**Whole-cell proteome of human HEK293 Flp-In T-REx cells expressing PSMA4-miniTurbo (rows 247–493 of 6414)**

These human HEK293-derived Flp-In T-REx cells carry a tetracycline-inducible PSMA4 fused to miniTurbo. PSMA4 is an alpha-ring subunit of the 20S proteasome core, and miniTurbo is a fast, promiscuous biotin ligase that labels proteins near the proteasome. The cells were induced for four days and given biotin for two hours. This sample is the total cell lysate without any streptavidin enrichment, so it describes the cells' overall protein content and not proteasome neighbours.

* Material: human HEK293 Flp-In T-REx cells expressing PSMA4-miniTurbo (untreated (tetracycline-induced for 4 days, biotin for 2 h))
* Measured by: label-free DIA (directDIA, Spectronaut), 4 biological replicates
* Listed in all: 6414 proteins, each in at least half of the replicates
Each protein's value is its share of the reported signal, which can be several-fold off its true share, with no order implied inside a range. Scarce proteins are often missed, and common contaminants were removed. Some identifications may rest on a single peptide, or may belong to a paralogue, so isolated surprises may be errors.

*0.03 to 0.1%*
* AARS1 [P49588]
* ACAT2 [Q9BWD1]
* ACTR2 [P61160]
* ADSS2 [P30520]
* AHSA1 [O95433]
* AIFM1 [O95831]
* AK2 [P54819]
* ALDH7A1 [P49419]
* ANXA5 [P08758]
* API5 [Q9BZZ5]
* ARF4 [P18085]
* ARF5 [P84085]
* ARL1 [P40616]
* ARL2 [P36404]
* ARL3 [P36405]
* ATAD3A [Q9NVI7]
* ATP1B3 [P54709]
* ATP5MJ [P56378]
* ATP5PF [P18859]
* ATP6V1A [P38606]
* BCCIP [Q9P287]
* BLVRA [P53004]
* BRI3BP [Q8WY22]
* BSG [P35613]
* BTF3 [P20290]
* C19orf53 [Q9UNZ5]
* C1orf122 [Q6ZSJ8]
* CA2 [P00918]
* CALM1 [P62158]
* CAPRIN1 [Q14444]
* CAPZA1 [P52907]
* CCT3 [P49368]
* CCT4 [P50991]
* CCT8 [P50990]
* CD81 [P60033]
* CHCHD2 [Q9Y6H1]
* CKMT1A [P12532]
* CLIC1 [O00299]
* CLNS1A [P54105]
* CLTC [Q00610]
* CLTCL1 [P53675]
* COPZ1 [P61923]
* COTL1 [Q14019]
* COX6C [P09669]
* COX7C [P15954]
* CSTB [P04080]
* CSTF2 [P33240]
* DARS1 [P14868]
* DCLRE1B [Q9H816]
* DCXR [Q7Z4W1]
* DDX5 [P17844]
* DHCR7 [Q9UBM7]
* DHX15 [O43143]
* DPY30 [Q9C005]
* DUT [P33316]
* EEF1A2 [Q05639]
* EEF1E1 [O43324]
* EIF1AX [P47813]
* EIF3B [P55884]
* EIF3I [Q13347]
* EIF3L [Q9Y262]
* EIF4E [P06730]
* ELOB [Q15370]
* ENO3 [P13929]
* ETFA [P13804]
* ETFB [P38117]
* EZR [P15311]
* FARSB [Q9NSD9]
* FEN1 [P39748]
* FIS1 [Q9Y3D6]
* FUBP1 [Q96AE4]
* GART [P22102]
* GATD3 [P0DPI2]
* GDI1 [P31150]
* GHITM [Q9H3K2]
* GLUD1 [P00367]
* GNG12 [Q9UBI6]
* GOT1 [P17174]
* GOT2 [P00505]
* GSTP1 [P09211]
* HADHA [P40939]
* HAT1 [O14929]
* HDGF [P51858]
* HNRNPM [P52272]
* HNRNPR [O43390]
* HSP90AA1 [P07900]
* HSPA5 [P11021]
* IARS1 [P41252]
* IDH3A [P50213]
* IFT25 [Q9Y547]
* IGF2BP1 [Q9NZI8]
* IPO5 [O00410]
* ISYNA1 [Q9NPH2]
* KCTD12 [Q96CX2]
* KHSRP [Q92945]
* KPNA2 [P52292]
* KPNB1 [Q14974]
* LAMP2 [P13473]
* LARS1 [Q9P2J5]
* LSM12 [Q3MHD2]
* LSM6 [P62312]
* LTA4H [P09960]
* MAP4 [P27816]
* MARS1 [P56192]
* MBNL1 [Q9NR56]
* MCM2 [P49736]
* MCM5 [P33992]
* MCM7 [P33993]
* MDH1 [P40925]
* MEA1 [Q16626]
* MGST1 [P10620]
* MOB1A [Q9H8S9]
* MRPL12 [P52815]
* MRPL41 [Q8IXM3]
* MRPS34 [P82930]
* MT-ATP6 [P00846]
* MT-CO2 [P00403]
* MTHFD1 [P11586]
* NARS1 [O43776]
* NAXE [Q8NCW5]
* NDUFA13 [Q9P0J0]
* NDUFA5 [Q16718]
* NDUFB3 [O43676]
* NDUFB5 [O43674]
* NENF [Q9UMX5]
* NOLC1 [Q14978]
* NONO [Q15233]
* NPEPPS [P55786]
* NPM1 [P06748]
* OAT [P04181]
* OLA1 [Q9NTK5]
* OTUB1 [Q96FW1]
* P4HB [P07237]
* PABPC1 [P11940]
* PAFAH1B3 [Q15102]
* PAICS [P22234]
* PARP1 [P09874]
* PCBP1 [Q15365]
* PCMT1 [P22061]
* PCNP [Q8WW12]
* PDCD10 [Q9BUL8]
* PDCD5 [O14737]
* PDIA3 [P30101]
* PEF1 [Q9UBV8]
* PFKP [Q01813]
* PGAM1 [P18669]
* PGLS [O95336]
* PMPCB [O75439]
* PNP [P00491]
* PQBP1 [O60828]
* PRAF2 [O60831]
* PRKDC [P78527]
* PRPF19 [Q9UMS4]
* PSAT1 [Q9Y617]
* PSMA1 [P25786]
* PSMA3 [P25788]
* PSMB2 [P49721]
* PSMC2 [P35998]
* PSMC5 [P62195]
* PSMC6 [P62333]
* PSMD6 [Q15008]
* PSMD8 [P48556]
* PSMF1 [Q92530]
* PTRH2 [Q9Y3E5]
* RAB11B [Q15907]
* RAB13 [P51153]
* RAB2A [P61019]
* RAB5C [P51148]
* RAD23B [P54727]
* RANBP1 [P43487]
* RBM39 [Q14498]
* RNASEH2C [Q8TDP1]
* ROMO1 [P60602]
* RPL10 [P27635]
* RPL11 [P62913]
* RPL13A [P40429]
* RPL18 [Q07020]
* RPL3 [P39023]
* RPL37A [P61513]
* RPL7 [P18124]
* RPN1 [P04843]
* RPS14 [P62263]
* RPS15A [P62244]
* RPS17 [P08708]
* RPS18 [P62269]
* RPS21 [P63220]
* RPS3A [P61247]
* RPS8 [P62241]
* RPSA [P08865]
* RTRAF [Q9Y224]
* S100A11 [P31949]
* SELENOI [Q9C0D9]
* SEPHS1 [P49903]
* SERPINH1 [P50454]
* SET [Q01105]
* SF1 [Q15637]
* SF3B3 [Q15393]
* SFPQ [P23246]
* SLC25A11 [Q02978]
* SLC25A3 [Q00325]
* SLC25A5 [P05141]
* SNRNP70 [P08621]
* SNRPA1 [P09661]
* SNRPD1 [P62314]
* SNU13 [P55769]
* SRSF2 [Q01130]
* SRSF6 [Q13247]
* SRSF9 [Q13242]
* SYNCRIP [O60506]
* SYNE1 [Q8NF91]
* SYNGR2 [O43760]
* TIMM13 [Q9Y5L4]
* TIMM23 [O14925]
* TIMM8B [Q9Y5J9]
* TKT [P29401]
* TMEM167A [Q8TBQ9]
* TMEM33 [P57088]
* TOMM20 [Q15388]
* TPM4 [P67936]
* TRAP1 [Q12931]
* TRAPPC3 [O43617]
* TRMT112 [Q9UI30]
* TTLL12 [Q14166]
* TUBA1C [Q9BQE3]
* TUBB2A [Q13885]
* TUBB4A [P04350]
* TUBB4B [P68371]
* TUFM [P49411]
* TXNDC12 [O95881]
* UBA2 [Q9UBT2]
* UBE2K [P61086]
* UBE2N [P61088]
* UBE2V2 [Q15819]
* UBL5 [Q9BZL1]
* UQCR10 [Q9UDW1]
* VARS1 [P26640]
* VCL [P18206]
* VCP [P55072]
* WARS1 [P23381]
* WDR77 [Q9BQA1]
* XPO1 [O14980]
* XRCC5 [P13010]
* YARS1 [P54577]
* YWHAE [P62258]
* YWHAG [P61981]
* YWHAH [Q04917]
* ZNF428 [Q96B54]